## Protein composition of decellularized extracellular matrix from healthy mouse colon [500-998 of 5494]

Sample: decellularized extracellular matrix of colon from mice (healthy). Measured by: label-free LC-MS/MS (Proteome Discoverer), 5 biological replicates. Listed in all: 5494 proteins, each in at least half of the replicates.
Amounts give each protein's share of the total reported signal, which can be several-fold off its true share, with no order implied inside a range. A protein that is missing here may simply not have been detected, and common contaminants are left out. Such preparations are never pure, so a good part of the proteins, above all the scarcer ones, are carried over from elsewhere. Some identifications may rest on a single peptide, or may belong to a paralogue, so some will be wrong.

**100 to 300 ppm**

  Adamtsl4
  Alb
  Anxa6
  Anxa7
  Ap2a1
  Arf5
  Arf6
  Arhgef17
  Asap2
  Atad1
  Atp2b4
  Atp5f1b
  Atp5f1c
  C4b
  Calr
  Canx
  Capza2
  Cd55
  Cdc42
  Cep135
  Chchd3
  Chd4
  Chmp2a
  Chmp3
  Clic1
  Clu
  Cnp
  Crip1
  Cyfip1
  Dcakd
  Ddx21
  Dhx9
  Dnaja2
  Dock2
  Drg2
  Dsc2
  Efemp2
  Efhd2
  Egfr
  Eif3d
  Eif4a3
  Eln
  Etfa
  Farsa
  Fgd2
  Fgl2
  Fhl3
  Flnb
  Fndc3a
  Fndc3b
  Gmds
  Gna11
  Gna15
  Gnas
  Gnb1
  Golga3
  Gpx3
  Hars2
  Hck
  Hdac1
  Hmcn2
  Hnrnpa2b1
  Hnrnpc
  Hnrnpl
  Hsp90b1
  Ighm
  Irak4
  Irgm1
  Itga6
  Khdrbs1
  Lama1
  Lbr
  Lima1
  Lmnb2
  Lrp1
  Lrrc57
  Macroh2a2
  Mark2
  Mcm3
  Metap1
  Mfn2
  Msh5
  Myef2
  Myo1a
  Myo1f
  Nars1
  Nat10
  Ncf1
  Ncf2
  Nfkb1
  Nr3c1
  Nsmf
  Nup50
  P01878 (Ig alpha chain C region)
  Pabpc1
  Pacs1
  Parp9
  Pcnt
  Pdgfra
  Plcg2
  Pnkp
  Prickle2
  Psmc2
  Psmc4
  Pxdn
  Rab12
  Rab1b
  Rab21
  Rab22a
  Ralb
  Rap1b
  Rbck1
  Rheb
  Rnh1
  Rpl10a
  Rpl12
  Rps15
  Rps19
  Rras2
  RtcA
  Rufy1
  S100a11
  Serpinh1
  Slc25a3
  Smc1a
  Snrnp70
  Sntg2
  Snx6
  Sorbs1
  Sorbs2
  Sp100
  Srprb
  Srsf7
  Strap
  Suclg2
  Svs3a
  Syne2
  Tf
  Thbs4
  Thy1
  Tns3
  Tpm2
  Trip6
  Tut7
  Ubr5
  Uso1
  Vars1
  Vip
  Yes1
  Zc3hav1
  Zg16
  Znf512

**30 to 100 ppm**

  Abca13
  Abcd1
  Abcd3
  Abcf1
  Abcf3
  Abr
  Acaa2
  Acadm
  Acads
  Acsl4
  Acsl5
  Acvrl1
  Adamtsl1
  Adh1
  Adk
  Aebp1
  Afdn
  Ahdc1
  Ahsg
  Aimp1
  Ak1
  Akap9
  Akt1
  Aldh1a1
  Aldh2
  Aldh4a1
  Amotl1
  Ankfy1
  Anxa11
  Anxa2
  Ap2b1
  Ap3b1
  Apaf1
  Aqp1
  Arap1
  Arap3
  Arhgef12
  Arhgef2
  Arhgef6
  Arid2
  Arl1
  Atad3a
  Atl3
  Atp6v0a1
  Atp6v0c
  Atp6v0d1
  Bcat2
  Bdh1
  Blvrb
  Bst2
  Bud31
  Calm2
  Capn1
  Capza1
  Casp1
  Cav2
  Cavin3
  Cbr1
  Cbr4
  Cct3
  Cct7
  Cdc42bpa
  Cfh
  Chchd6
  Chmp1b1
  Chmp2b
  Clca1
  Clec10a
  Clpx
  Cmpk1
  Cnn2
  Cnn3
  Cnot1
  Coil
  Col14a1
  Col5a1
  Copa
  Crocc
  Csk
  Ctbp2
  Ctcf
  Ctnna1
  Ctnnal1
  Dbnl
  Ddx17
  Ddx19a
  Ddx39a
  Ddx3y
  Dhrs7
  Dhx15
  Dld
  Dnah2
  Dnajb5
  Dnajc8
  Dnmt1
  Dock8
  Dst
  Dtna
  Dtx3l
  Dusp3
  Dyrk1a
  E0CYV9 (Uncharacterized protein C4orf54 homolog)
  Edc4
  Efhd1
  Egfl7
  Egln1
  Ehd1
  Ehhadh
  Eif3a
  Eif4g1
  Eif4g2
  Eif4g3
  Eif5a
  Elavl1
  Emd
  Emid1
  Emilin2
  Ergic1
  Esyt1
  Esyt2
  Etfb
  Evi5
  Faf2
  Fbl
  Fermt2
  Fkbp5
  Fkbp8
  Fmnl1
  Fmo2
  Fnip1
  Fxr1
  Gak
  Gale
  Galk1
  Gapdhs
  Glg1
  Glud1
  Gmip
  Gne
  Gnl1
  Golga2
  Golga4
  Gpx1
  Grem1
  Gripap1
  Grk2
  Grm7
  Gsk3b
  Gtpbp4
  H2-Ab1
  H2-D1
  Hapln1
  Hba
  Hbb-b1
  Hcfc1
  Helz2
  Hk2
  Hmcn1
  Hmgb2
  Hook3
  Hp1bp3
  Hspa14
  Hspa5
  Huwe1
  Iars1
  Ibtk
  Idh1
  Idh3g
  Ifi204
  Ifih1
  Ifit1
  Igkc
  Ikbkg
  Iqgap2
  Iqsec1
  Itch
  Itgav
  Itpr1
  Jup
  Katnal1
  Keap1
  Kirrel1
  Krt20
  Ksr1
  Limk2
  Lman1
  Lmnb1
  Lmod1
  Lpcat2
  Lpxn
  Lrch3
  Madd
  Malt1
  Map2k2
  Map2k3
  Map3k20
  Mapk3
  Mapre2
  Marf1
  Matcap2
  Matn2
  Matn3
  Mbd2
  Mcm5
  Megf6
  Mical1
  Mprip
  Mrps16
  Mta2
  Mthfd1l
  Myo9b
  Myof
  Nav1
  Ndufa10
  Nek7
  Nek9
  Nfatc2
  Nfix
  Nfkb2
  Ngp
  Niban1
  Nkap
  Nkx2-3
  Nlrc5
  Nme2
  Nop56
  Nras
  Nup37
  Nvl
  Nxf1
  Odf2
  Papln
  Parp1
  Parp12
  Parp3
  Pcolce
  Pdcd6ip
  Pds5b
  Pdxdc1
  Phf8
  Pi4ka
  Plaat3
  Plcxd3
  Plin4
  Plvap
  Ppfibp1
  Ppia
  Prg3
  Prkaa1
  Prkacb
  Prkar1a
  Prkar2a
  Prkca
  Prkd2
  Prkra
  Prpf40a
  Prpf6
  Psmc1
  Psmd14
  Psmd2
  Ptges3
  Pum1
  Qars1
  Qki
  Rab11fip5
  Rab23
  Rab27a
  Rab31
  Rab8b
  Raf1
  Rap2c
  Rasa4
  Rasgrp2
  Raver1
  Rbm28
  Rbm47
  Rem1
  Rfc2
  Rhoc
  Rhot2
  Rnf114
  Rnf14
  Rnf213
  Rnf31
  Rpl22l1
  Rpl27
  Rpn1
  Rps6ka3
  Rps6ka4
  Rraga
  Rrbp1
  Rtcb
  Samhd1
  Sdk1
  Sec31a
  Senp3
  Septin7
  Sfpq
  Sgpl1
  Sik3
  Slc12a2
  Slc12a4
  Slfn5
  Smc4
  Smchd1
  Snd1
  Snx33
  Sorbs3
  Sorcs2
  Sri
  Srpra
  Stab1
  Stam
  Stk38l
  Stk4
  Stt3a
  Stxbp6
  Sult1a1
  Syne3
  Tbc1d1
  Tbc1d8
  Tbk1
  Tcaf2
  Tcp1
  Tmem263
  Top3b
  Tor3a
  Tradd
  Trafd1
  Trim25
  Trim47
  Tubb3
  Txnip
  Ubr4
  Ubtf
  Ubxn1
  Usp6nl
  Usp9x
  Vdac1
  Vwa5a
  Wdfy4
  Wdr74
  Wnt2b
  Xpo5
  Znf22
  Znf551
  Znfx1